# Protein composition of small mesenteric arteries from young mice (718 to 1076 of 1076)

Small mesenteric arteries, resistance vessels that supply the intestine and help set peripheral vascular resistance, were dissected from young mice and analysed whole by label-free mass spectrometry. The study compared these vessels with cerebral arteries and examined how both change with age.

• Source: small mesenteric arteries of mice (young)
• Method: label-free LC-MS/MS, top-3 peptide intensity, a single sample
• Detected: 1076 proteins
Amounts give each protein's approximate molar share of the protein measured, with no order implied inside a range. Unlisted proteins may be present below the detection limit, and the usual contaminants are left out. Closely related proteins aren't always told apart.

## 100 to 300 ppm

| gene | accession | name |
| --- | --- | --- |
| Acad9 | Q8JZN5 | Complex I assembly factor ACAD9, mitochondrial |
| Acads | Q07417 | Short-chain specific acyl-CoA dehydrogenase, mitochondrial |
| Acadsb | Q9DBL1 | Short/branched chain specific acyl-CoA dehydrogenase, mitochondrial |
| Aco1 | P28271 | Cytoplasmic aconitate hydratase |
| Acp1 | Q9D358 | Low molecular weight phosphotyrosine protein phosphatase |
| Acsf2 | Q8VCW8 | Medium-chain acyl-CoA ligase ACSF2, mitochondrial |
| Acsl1 | P41216 | Long-chain-fatty-acid--CoA ligase 1 |
| Acyp1 | P56376 | Acylphosphatase-1 |
| Adcy5 | P84309 | Adenylate cyclase type 5 |
| Add3 | Q9QYB5 | Gamma-adducin |
| Adss1 | P28650 | Adenylosuccinate synthetase isozyme 1 |
| Alcam | Q61490 | CD166 antigen |
| Aldh18a1 | Q9Z110 | Delta-1-pyrroline-5-carboxylate synthase |
| Anp32a | O35381 | Acidic leucine-rich nuclear phosphoprotein 32 family member A |
| Anp32e | P97822 | Acidic leucine-rich nuclear phosphoprotein 32 family member E |
| Ap2a1 | P17426 | AP-2 complex subunit alpha-1 |
| Api5 | O35841 | Apoptosis inhibitor 5 |
| Apmap | Q9D7N9 | Adipocyte plasma membrane-associated protein |
| Apoh | Q01339 | Beta-2-glycoprotein 1 |
| Arhgef7 | Q9ES28 | Rho guanine nucleotide exchange factor 7 |
| Asah1 | Q9WV54 | Acid ceramidase |
| Atp1a2 | Q6PIE5 | Sodium/potassium-transporting ATPase subunit alpha-2 |
| Atp1b1 | P14094 | Sodium/potassium-transporting ATPase subunit beta-1 |
| Atp2a3 | Q64518 | Sarcoplasmic/endoplasmic reticulum calcium ATPase 3 |
| Atp5f1c | Q91VR2 | ATP synthase F(1) complex subunit gamma, mitochondrial |
| Atp6v1b2 | P62814 | V-type proton ATPase subunit B, brain isoform |
| C1qtnf5 | Q8K479 | Complement C1q tumor necrosis factor-related protein 5 |
| C5 | P06684 | Complement C5 |
| Calu | O35887 | Calumenin |
| Camk2d | Q6PHZ2 | Calcium/calmodulin-dependent protein kinase type II subunit delta |
| Cast | P51125 | Calpastatin |
| Cbr2 | P08074 | Carbonyl reductase [NADPH] 2 |
| Ccn5 | Q9Z0G4 | CCN family member 5 |
| Cd200 | O54901 | OX-2 membrane glycoprotein |
| Cdc37 | Q61081 | Hsp90 co-chaperone Cdc37 |
| Cfh | P06909 | Complement factor H |
| Chchd2 | Q9D1L0 | Coiled-coil-helix-coiled-coil-helix domain-containing protein 2 |
| Cisd1 | Q91WS0 | CDGSH iron-sulfur domain-containing protein 1 |
| Cobll1 | Q3UMF0 | Cordon-bleu protein-like 1 |
| Copa | Q8CIE6 | Coatomer subunit alpha |
| Copb1 | Q9JIF7 | Coatomer subunit beta |
| Cope | O89079 | Coatomer subunit epsilon |
| Cops3 | O88543 | COP9 signalosome complex subunit 3 |
| Cops4 | O88544 | COP9 signalosome complex subunit 4 |
| Coro1b | Q9WUM3 | Coronin-1B |
| Cp | Q61147 | Ceruloplasmin |
| Cstb | Q62426 | Cystatin-B |
| Ctnnb1 | Q02248 | Catenin beta-1 |
| Ctnnd1 | P30999 | Catenin delta-1 |
| Cttn | Q60598 | Src substrate cortactin |
| Cuta | Q9CQ89 | Protein CutA |
| Cyb5b | Q9CQX2 | Cytochrome b5 type B |
| Cygb | Q9CX80 | Cytoglobin |
| Decr1 | Q9CQ62 | 2,4-dienoyl-CoA reductase [(3E)-enoyl-CoA-producing], mitochondrial |
| Dhx9 | O70133 | ATP-dependent RNA helicase A |
| Dnaja1 | P63037 | DnaJ homolog subfamily A member 1 |
| Dnajb11 | Q99KV1 | DnaJ homolog subfamily B member 11 |
| Dnpep | Q9Z2W0 | Aspartyl aminopeptidase |
| Ehd3 | Q9QXY6 | EH domain-containing protein 3 |
| Eif2s3x | Q9Z0N1 | Eukaryotic translation initiation factor 2 subunit 3, X-linked |
| Eif3c | Q8R1B4 | Eukaryotic translation initiation factor 3 subunit C |
| Eif3l | Q8QZY1 | Eukaryotic translation initiation factor 3 subunit L |
| Eif4a1 | P60843 | Eukaryotic initiation factor 4A-I |
| Eif5 | P59325 | Eukaryotic translation initiation factor 5 |
| Elavl1 | P70372 | ELAV-like protein 1 |
| Eml1 | Q05BC3 | Echinoderm microtubule-associated protein-like 1 |
| Enah | Q03173 | Protein enabled homolog |
| Eprs1 | Q8CGC7 | Bifunctional glutamate/proline--tRNA ligase |
| Erap1 | Q9EQH2 | Endoplasmic reticulum aminopeptidase 1 |
| Erlin2 | Q8BFZ9 | Erlin-2 |
| Etfdh | Q921G7 | Electron transfer flavoprotein-ubiquinone oxidoreductase, mitochondrial |
| Ezr | P26040 | Ezrin |
| F2 | P19221 | Prothrombin |
| Fhl5 | Q9WTX7 | Four and a half LIM domains protein 5 |
| Flii | Q9JJ28 | Protein flightless-1 homolog |
| Fmod | P50608 | Fibromodulin |
| Fus | P56959 | RNA-binding protein FUS |
| G6pdx | Q00612 | Glucose-6-phosphate 1-dehydrogenase X |
| Galk1 | Q9R0N0 | Galactokinase |
| Gart | Q64737 | Trifunctional purine biosynthetic protein adenosine-3 |
| Gls | D3Z7P3 | Glutaminase kidney isoform, mitochondrial |
| Gnai1 | B2RSH2 | Guanine nucleotide-binding protein G(i) subunit alpha-1 |
| Gnai3 | Q9DC51 | Guanine nucleotide-binding protein G(i) subunit alpha-3 |
| Gnas | Q6R0H7 | Guanine nucleotide-binding protein G(s) subunit alpha isoforms XLas |
| Gng12 | Q9DAS9 | Guanine nucleotide-binding protein G(I)/G(S)/G(O) subunit gamma-12 |
| Gstk1 | Q9DCM2 | Glutathione S-transferase kappa 1 |
| Gstz1 | Q9WVL0 | Maleylacetoacetate isomerase |
| Hdhd2 | Q3UGR5 | Haloacid dehalogenase-like hydrolase domain-containing protein 2 |
| Hgs | Q99LI8 | Hepatocyte growth factor-regulated tyrosine kinase substrate |
| Hibch | Q8QZS1 | 3-hydroxyisobutyryl-CoA hydrolase, mitochondrial |
| Hnrnpc | Q9Z204 | Heterogeneous nuclear ribonucleoproteins C1/C2 |
| Hp | Q61646 | Haptoglobin |
| Hsd17b12 | O70503 | Very-long-chain 3-oxoacyl-CoA reductase |
| Hspa12a | Q8K0U4 | Heat shock 70 kDa protein 12A |
| Hspb6 | Q5EBG6 | Heat shock protein beta-6 |
| Ighg2b | P01867 | Immunoglobulin heavy constant gamma 2B |
| Igkc | P01837 | Immunoglobulin kappa constant |
| Inpp4a | Q9EPW0 | Inositol polyphosphate-4-phosphatase type I A |
| Ipo9 | Q91YE6 | Importin-9 |
| Irag1 | Q9WUX5 | Inositol 1,4,5-triphosphate receptor associated 1 |
| Isyna1 | Q9JHU9 | Inositol-3-phosphate synthase 1 |
| Itga3 | Q62470 | Integrin alpha-3 |
| Itih2 | Q61703 | Inter-alpha-trypsin inhibitor heavy chain H2 |
| Itih4 | A6X935 | Inter alpha-trypsin inhibitor, heavy chain 4 |
| Itpr3 | P70227 | Inositol 1,4,5-trisphosphate-gated calcium channel ITPR3 |
| Ivd | Q9JHI5 | Isovaleryl-CoA dehydrogenase, mitochondrial |
| Jup | Q02257 | Junction plakoglobin |
| Kctd12 | Q6WVG3 | BTB/POZ domain-containing protein KCTD12 |
| Kng1 | O08677 | Kininogen-1 |
| Lifr | P42703 | Leukemia inhibitory factor receptor |
| Lima1 | Q9ERG0 | LIM domain and actin-binding protein 1 |
| Lims2 | Q91XD2 | LIM and senescent cell antigen-like-containing domain protein 2 |
| Lman1 | Q9D0F3 | Protein ERGIC-53 |
| Lman2 | Q9DBH5 | Vesicular integral-membrane protein VIP36 |
| Lonp1 | Q8CGK3 | Lon protease homolog, mitochondrial |
| Lrp1 | Q91ZX7 | Prolow-density lipoprotein receptor-related protein 1 |
| Lrpprc | Q6PB66 | Leucine-rich PPR motif-containing protein, mitochondrial |
| Lrrc59 | Q922Q8 | Leucine-rich repeat-containing protein 59 |
| Lsm2 | O35900 | U6 snRNA-associated Sm-like protein LSm2 |
| Ltbp1 | Q8CG19 | Latent-transforming growth factor beta-binding protein 1 |
| Lypla1 | P97823 | Acyl-protein thioesterase 1 |
| M6pr | P24668 | Cation-dependent mannose-6-phosphate receptor |
| Macroh2a2 | Q8CCK0 | Core histone macro-H2A.2 |
| Mapk3 | Q63844 | Mitogen-activated protein kinase 3 |
| Matr3 | Q8K310 | Matrin-3 |
| Mccc1 | Q99MR8 | Methylcrotonoyl-CoA carboxylase subunit alpha, mitochondrial |
| Mecp2 | Q9Z2D6 | Methyl-CpG-binding protein 2 |
| Mgll | O35678 | Monoglyceride lipase |
| Mical1 | Q8VDP3 | [F-actin]-monooxygenase MICAL1 |
| Msra | Q9D6Y7 | Mitochondrial peptide methionine sulfoxide reductase |
| Myl4 | P09541 | Myosin light chain 4 |
| Myo1d | Q5SYD0 | Unconventional myosin-Id |
| Nap1l4 | Q78ZA7 | Nucleosome assembly protein 1-like 4 |
| Napa | Q9DB05 | Alpha-soluble NSF attachment protein |
| Naxd | Q9CZ42 | ATP-dependent (S)-NAD(P)H-hydrate dehydratase |
| Nckap1 | P28660 | Nck-associated protein 1 |
| Ndufa10 | Q99LC3 | NADH dehydrogenase [ubiquinone] 1 alpha subcomplex subunit 10, mitochondrial |
| Ndufa8 | Q9DCJ5 | NADH dehydrogenase [ubiquinone] 1 alpha subcomplex subunit 8 |
| Ndufb9 | Q9CQJ8 | NADH dehydrogenase [ubiquinone] 1 beta subcomplex subunit 9 |
| Ndufs3 | Q9DCT2 | NADH dehydrogenase [ubiquinone] iron-sulfur protein 3, mitochondrial |
| Ndufs5 | Q99LY9 | NADH dehydrogenase [ubiquinone] iron-sulfur protein 5 |
| Ndufs8 | Q8K3J1 | NADH dehydrogenase [ubiquinone] iron-sulfur protein 8, mitochondrial |
| Ndufv2 | Q9D6J6 | NADH dehydrogenase [ubiquinone] flavoprotein 2, mitochondrial |
| Nes | Q6P5H2 | Nestin |
| Nherf2 | Q9JHL1 | Na(+)/H(+) exchange regulatory cofactor NHE-RF2 |
| Niban2 | Q8R1F1 | Protein Niban 2 |
| Nipsnap2 | O55126 | Protein NipSnap homolog 2 |
| Nit2 | Q9JHW2 | Omega-amidase NIT2 |
| Nsf | P46460 | Vesicle-fusing ATPase |
| Nt5c2 | Q3V1L4 | Cytosolic purine 5'-nucleotidase |
| Ntn4 | Q9JI33 | Netrin-4 |
| Nucb1 | Q02819 | Nucleobindin-1 |
| Numa1 | E9Q7G0 | Nuclear mitotic apparatus protein 1 |
| Orm1 | Q60590 | Alpha-1-acid glycoprotein 1 |
| Paics | Q9DCL9 | Bifunctional phosphoribosylaminoimidazole carboxylase/phosphoribosylaminoimidazole succinocarboxamide synthetase |
| Pcyox1 | Q9CQF9 | Prenylcysteine oxidase 1 |
| Pdgfrb | P05622 | Platelet-derived growth factor receptor beta |
| Pfdn5 | Q9WU28 | Prefoldin subunit 5 |
| Pfdn6 | Q03958 | Prefoldin subunit 6 |
| Pfkl | P12382 | ATP-dependent 6-phosphofructokinase, liver type |
| Pgam2 | O70250 | Phosphoglycerate mutase 2 |
| Pgp | Q8CHP8 | Glycerol-3-phosphate phosphatase |
| Plcd1 | Q8R3B1 | 1-phosphatidylinositol 4,5-bisphosphate phosphodiesterase delta-1 |
| Plpbp | Q9Z2Y8 | Pyridoxal phosphate homeostasis protein |
| Ppa2 | Q91VM9 | Inorganic pyrophosphatase 2, mitochondrial |
| Ppid | Q9CR16 | Peptidyl-prolyl cis-trans isomerase D |
| Ppp1cb | P62141 | Serine/threonine-protein phosphatase PP1-beta catalytic subunit |
| Ppp1r12c | Q3UMT1 | Protein phosphatase 1 regulatory subunit 12C |
| Ppp5c | Q60676 | Serine/threonine-protein phosphatase 5 |
| Prkar2a | P12367 | cAMP-dependent protein kinase type II-alpha regulatory subunit |
| Psma2 | P49722 | Proteasome subunit alpha type-2 |
| Psma3 | O70435 | Proteasome subunit alpha type-3 |
| Psma4 | Q9R1P0 | Proteasome subunit alpha type-4 |
| Psmb5 | O55234 | Proteasome subunit beta type-5 |
| Psmc3 | O88685 | 26S proteasome regulatory subunit 6A |
| Psmd11 | Q8BG32 | 26S proteasome non-ATPase regulatory subunit 11 |
| Psmd12 | Q9D8W5 | 26S proteasome non-ATPase regulatory subunit 12 |
| Psmd3 | P14685 | 26S proteasome non-ATPase regulatory subunit 3 |
| Psmd4 | O35226 | 26S proteasome non-ATPase regulatory subunit 4 |
| Ptgr3 | Q8BGC4 | Prostaglandin reductase-3 |
| Q8C3W1 | Q8C3W1 | Uncharacterized protein C1orf198 homolog |
| Qars1 | Q8BML9 | Glutamine--tRNA ligase |
| Qdpr | Q8BVI4 | Dihydropteridine reductase |
| Rab2a | P53994 | Ras-related protein Rab-2A |
| Rac1 | P63001 | Ras-related C3 botulinum toxin substrate 1 |
| Rad23b | P54728 | UV excision repair protein RAD23 homolog B |
| Rap1a | P62835 | Ras-related protein Rap-1A |
| Rbmx | Q9WV02 | RNA-binding motif protein, X chromosome |
| Rbmxl1 | Q91VM5 | RNA binding motif protein, X-linked-like-1 |
| Rbp1 | Q00915 | Retinol-binding protein 1 |
| Rock2 | P70336 | Rho-associated protein kinase 2 |
| Rpl21 | O09167 | Large ribosomal subunit protein eL21 |
| Rpl22 | P67984 | Large ribosomal subunit protein eL22 |
| Rpl3 | P27659 | Large ribosomal subunit protein uL3 |
| Rps3 | P62908 | Small ribosomal subunit protein uS3 |
| Rtcb | Q99LF4 | RNA-splicing ligase RtcB homolog |
| RTRAF | Q9CQE8 | RNA transcription, translation and transport factor protein |
| Samm50 | Q8BGH2 | Sorting and assembly machinery component 50 homolog |
| Sbspon | Q3UPR9 | Somatomedin-B and thrombospondin type-1 domain-containing protein |
| Sec13 | Q9D1M0 | Protein SEC13 homolog |
| Sec31a | Q3UPL0 | Protein transport protein Sec31A |
| Septin11 | Q8C1B7 | Septin-11 |
| Septin8 | Q8CHH9 | Septin-8 |
| Set | Q9EQU5 | Protein SET |
| Sfxn1 | Q99JR1 | Sideroflexin-1 |
| Slc25a1 | Q8JZU2 | Tricarboxylate transport protein, mitochondrial |
| Slc3a2 | P10852 | Amino acid transporter heavy chain SLC3A2 |
| Snrnp200 | Q6P4T2 | U5 small nuclear ribonucleoprotein 200 kDa helicase |
| Sntb2 | Q61235 | Beta-2-syntrophin |
| Snx5 | Q9D8U8 | Sorting nexin-5 |
| Snx6 | Q6P8X1 | Sorting nexin-6 |
| Sord | Q64442 | Sorbitol dehydrogenase |
| Sparc | P07214 | SPARC |
| Spta1 | P08032 | Spectrin alpha chain, erythrocytic 1 |
| Sptb | P15508 | Spectrin beta chain, erythrocytic |
| Srsf1 | Q6PDM2 | Serine/arginine-rich splicing factor 1 |
| Ssr4 | Q62186 | Translocon-associated protein subunit delta |
| Stk24 | Q99KH8 | Serine/threonine-protein kinase 24 |
| Strn3 | Q9ERG2 | Striatin-3 |
| Stxbp1 | O08599 | Syntaxin-binding protein 1 |
| Sun2 | Q8BJS4 | SUN domain-containing protein 2 |
| Surf4 | Q64310 | Surfeit locus protein 4 |
| Svil | Q8K4L3 | Supervillin |
| Syncrip | Q7TMK9 | Heterogeneous nuclear ribonucleoprotein Q |
| Syt1 | P46096 | Synaptotagmin-1 |
| Tjp1 | P39447 | Tight junction protein 1 |
| Tmod3 | Q9JHJ0 | Tropomodulin-3 |
| Tmpo | Q61029 | Lamina-associated polypeptide 2, isoforms beta/delta/epsilon/gamma |
| Tmx3 | Q8BXZ1 | Protein disulfide-isomerase TMX3 |
| Tomm22 | Q9CPQ3 | Mitochondrial import receptor subunit TOM22 homolog |
| Top2b | Q64511 | DNA topoisomerase 2-beta |
| Tsn | Q62348 | Translin |
| Tubb3 | Q9ERD7 | Tubulin beta-3 chain |
| Tubb4a | Q9D6F9 | Tubulin beta-4A chain |
| Tubb6 | Q922F4 | Tubulin beta-6 chain |
| Unc45a | Q99KD5 | Protein unc-45 homolog A |
| Vars1 | Q9Z1Q9 | Valine--tRNA ligase |
| Vasp | P70460 | Vasodilator-stimulated phosphoprotein |
| Vps26a | P40336 | Vacuolar protein sorting-associated protein 26A |
| Vwa1 | Q8R2Z5 | von Willebrand factor A domain-containing protein 1 |
| Xpo1 | Q6P5F9 | Exportin-1 |
| Zmpste24 | Q80W54 | CAAX prenyl protease 1 homolog |

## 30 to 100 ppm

| symbol | accession | protein |
| --- | --- | --- |
| Abce1 | P61222 | ATP-binding cassette sub-family E member 1 |
| Adsl | P54822 | Adenylosuccinate lyase |
| Akr7a2 | Q8CG76 | Aflatoxin B1 aldehyde reductase member 2 |
| Aldh1l2 | Q8K009 | Mitochondrial 10-formyltetrahydrofolate dehydrogenase |
| Appl1 | Q8K3H0 | DCC-interacting protein 13-alpha |
| Arcn1 | Q5XJY5 | Coatomer subunit delta |
| Arpc5 | Q9CPW4 | Actin-related protein 2/3 complex subunit 5 |
| Arpc5l | Q9D898 | Actin-related protein 2/3 complex subunit 5-like protein |
| Atp1b2 | P14231 | Sodium/potassium-transporting ATPase subunit beta-2 |
| Basp1 | Q91XV3 | Brain acid soluble protein 1 |
| Blmh | Q8R016 | Bleomycin hydrolase |
| Ccn2 | P29268 | CCN family member 2 |
| Cdipt | Q8VDP6 | CDP-diacylglycerol--inositol 3-phosphatidyltransferase |
| Chchd3 | Q9CRB9 | MICOS complex subunit Mic19 |
| Cmpk2 | Q3U5Q7 | UMP-CMP kinase 2, mitochondrial |
| Coro1a | O89053 | Coronin-1A |
| Cox17 | P56394 | Cytochrome c oxidase copper chaperone |
| Cpt1b | Q924X2 | Carnitine O-palmitoyltransferase 1, muscle isoform |
| Cryab | P23927 | Alpha-crystallin B chain |
| Cyfip1 | Q7TMB8 | Cytoplasmic FMR1-interacting protein 1 |
| Dars1 | Q922B2 | Aspartate--tRNA ligase, cytoplasmic |
| Dbnl | Q62418 | Drebrin-like protein |
| Dcps | Q9DAR7 | m7GpppX diphosphatase |
| Ddb1 | Q3U1J4 | DNA damage-binding protein 1 |
| Ddx19a | Q61655 | ATP-dependent RNA helicase DDX19A |
| Dhx15 | O35286 | ATP-dependent RNA helicase DHX15 |
| Dnaja2 | Q9QYJ0 | DnaJ homolog subfamily A member 2 |
| Dpm1 | O70152 | Dolichol-phosphate mannosyltransferase subunit 1 |
| Dsp | E9Q557 | Desmoplakin |
| Dync1li2 | Q6PDL0 | Cytoplasmic dynein 1 light intermediate chain 2 |
| Eci2 | Q9WUR2 | Enoyl-CoA delta isomerase 2 |
| Eftud2 | O08810 | 116 kDa U5 small nuclear ribonucleoprotein component |
| Egfl8 | Q6GUQ1 | Epidermal growth factor-like protein 8 |
| Eif3g | Q9Z1D1 | Eukaryotic translation initiation factor 3 subunit G |
| Enpp1 | P06802 | Ectonucleotide pyrophosphatase/phosphodiesterase family member 1 |
| FAM120A | Q6A0A9 | Constitutive coactivator of PPAR-gamma-like protein 1 |
| Farp1 | F8VPU2 | FERM, ARHGEF and pleckstrin domain-containing protein 1 |
| Fermt3 | Q8K1B8 | Fermitin family homolog 3 |
| Fkbp2 | P45878 | Peptidyl-prolyl cis-trans isomerase FKBP2 |
| Fth1 | P09528 | Ferritin heavy chain |
| Gja1 | P23242 | Gap junction alpha-1 protein |
| Glod4 | Q9CPV4 | Glyoxalase domain-containing protein 4 |
| Glul | P15105 | Glutamine synthetase |
| Gna13 | P27601 | Guanine nucleotide-binding protein subunit alpha-13 |
| Gnao1 | P18872 | Guanine nucleotide-binding protein G(o) subunit alpha |
| Gnpda2 | Q9CRC9 | Glucosamine-6-phosphate deaminase 2 |
| Gyg1 | Q9R062 | Glycogenin-1 |
| H2-Q10 | P01898 | H-2 class I histocompatibility antigen, Q10 alpha chain |
| Hdgfl3 | Q9JMG7 | Hepatoma-derived growth factor-related protein 3 |
| Hnrnpf | Q9Z2X1 | Heterogeneous nuclear ribonucleoprotein F |
| Hook3 | Q8BUK6 | Protein Hook homolog 3 |
| Hsdl2 | Q2TPA8 | Hydroxysteroid dehydrogenase-like protein 2 |
| Hsph1 | Q61699 | Heat shock protein 105 kDa |
| Htra1 | Q9R118 | Serine protease HTRA1 |
| Icam1 | P13597 | Intercellular adhesion molecule 1 |
| Icam2 | P35330 | Intercellular adhesion molecule 2 |
| Ipo7 | Q9EPL8 | Importin-7 |
| Itga2b | Q9QUM0 | Integrin alpha-IIb |
| Itgb3 | O54890 | Integrin beta-3 |
| Itih1 | Q61702 | Inter-alpha-trypsin inhibitor heavy chain H1 |
| Itpa | Q9D892 | Inosine triphosphate pyrophosphatase |
| Kars1 | Q99MN1 | Lysine--tRNA ligase |
| Khsrp | Q3U0V1 | Far upstream element-binding protein 2 |
| Klc1 | O88447 | Kinesin light chain 1 |
| Lama1 | P19137 | Laminin subunit alpha-1 |
| Letm1 | Q9Z2I0 | Mitochondrial proton/calcium exchanger protein |
| Man2c1 | Q91W89 | Alpha-mannosidase 2C1 |
| Maob | Q8BW75 | Amine oxidase [flavin-containing] B |
| Map1a | Q9QYR6 | Microtubule-associated protein 1A |
| Mccc2 | Q3ULD5 | Methylcrotonoyl-CoA carboxylase beta chain, mitochondrial |
| Mfap2 | P55002 | Microfibrillar-associated protein 2 |
| Mob1a | Q921Y0 | MOB kinase activator 1A |
| Mob1b | Q8BPB0 | MOB kinase activator 1B |
| Mtx1 | P47802 | Metaxin-1 |
| Mtx2 | O88441 | Metaxin-2 |
| Ndufa6 | Q9CQZ5 | NADH dehydrogenase [ubiquinone] 1 alpha subcomplex subunit 6 |
| Ndufb7 | Q9CR61 | NADH dehydrogenase [ubiquinone] 1 beta subcomplex subunit 7 |
| Ndufv1 | Q91YT0 | NADH dehydrogenase [ubiquinone] flavoprotein 1, mitochondrial |
| Nit1 | Q8VDK1 | Deaminated glutathione amidase |
| Npepps | Q11011 | Puromycin-sensitive aminopeptidase |
| Npnt | Q91V88 | Nephronectin |
| Opa1 | P58281 | Dynamin-like GTPase OPA1, mitochondrial |
| Pacsin2 | Q9WVE8 | Protein kinase C and casein kinase substrate in neurons protein 2 |
| Pak2 | Q8CIN4 | Serine/threonine-protein kinase PAK 2 |
| Pdk3 | Q922H2 | [Pyruvate dehydrogenase (acetyl-transferring)] kinase isozyme 3, mitochondrial |
| Poglut3 | G5E897 | Protein O-glucosyltransferase 3 |
| Ppp2r5a | Q6PD03 | Serine/threonine-protein phosphatase 2A 56 kDa regulatory subunit alpha isoform |
| Ppt1 | O88531 | Palmitoyl-protein thioesterase 1 |
| Psmc2 | P46471 | 26S proteasome regulatory subunit 7 |
| Psmc6 | P62334 | 26S proteasome regulatory subunit 10B |
| Psmd1 | Q3TXS7 | 26S proteasome non-ATPase regulatory subunit 1 |
| Rcn1 | Q05186 | Reticulocalbin-1 |
| Reck | Q9Z0J1 | Reversion-inducing cysteine-rich protein with Kazal motifs |
| Rnps1 | Q99M28 | RNA-binding protein with serine-rich domain 1 |
| Rpl10 | Q6ZWV3 | Large ribosomal subunit protein uL16 |
| Ruvbl2 | Q9WTM5 | RuvB-like 2 |
| Sars1 | P26638 | Serine--tRNA ligase, cytoplasmic |
| Scamp3 | O35609 | Secretory carrier-associated membrane protein 3 |
| Sdcbp | O08992 | Syntenin-1 |
| Shmt2 | Q9CZN7 | Serine hydroxymethyltransferase, mitochondrial |
| Skp1 | Q9WTX5 | S-phase kinase-associated protein 1 |
| Slc1a2 | P43006 | Excitatory amino acid transporter 2 |
| Snta1 | Q61234 | Alpha-1-syntrophin |
| Snx18 | Q91ZR2 | Sorting nexin-18 |
| Stim1 | P70302 | Stromal interaction molecule 1 |
| Strap | Q9Z1Z2 | Serine-threonine kinase receptor-associated protein |
| Stxbp3 | Q60770 | Syntaxin-binding protein 3 |
| Syne1 | Q6ZWR6 | Nesprin-1 |
| Tbca | P48428 | Tubulin-specific chaperone A |
| Thop1 | Q8C1A5 | Thimet oligopeptidase |
| Tjp2 | Q9Z0U1 | Tight junction protein 2 |
| Tmod2 | Q9JKK7 | Tropomodulin-2 |
| Txndc12 | Q9CQU0 | Thioredoxin domain-containing protein 12 |
| Ubxn6 | Q99PL6 | UBX domain-containing protein 6 |
| Upf1 | Q9EPU0 | Regulator of nonsense transcripts 1 |
| Vapb | Q9QY76 | Vesicle-associated membrane protein-associated protein B |
| Wars1 | P32921 | Tryptophan--tRNA ligase, cytoplasmic |